# FA 25:1

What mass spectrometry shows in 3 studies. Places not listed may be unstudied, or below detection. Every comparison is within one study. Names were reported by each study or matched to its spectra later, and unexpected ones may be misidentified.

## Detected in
- whole body (Haemonchus contortus): 1 study
- ear skin (Mus musculus): 1 study
- feces (Mus musculus): 1 study

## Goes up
- Spade vs wild type at 10 weeks [ear skin of mice at 10 weeks of age]: 1.9× (n=3)
- high-cellulose purified diet vs low-fiber purified diet, both with anti-PD-1 [feces of female C57BL/6J mice bearing subcutaneous tumors]: 2.1× (n=6)
- high-cellulose purified diet with 1.9% inulin vs low-fiber purified diet, both with anti-PD-1 [feces of female C57BL/6J mice bearing subcutaneous tumors]: 1.9× (n=6)
- high-cellulose purified diet with 8% inulin vs low-fiber purified diet, both with anti-PD-1 [feces of female C57BL/6J mice bearing subcutaneous tumors]: 1.6× (n=6)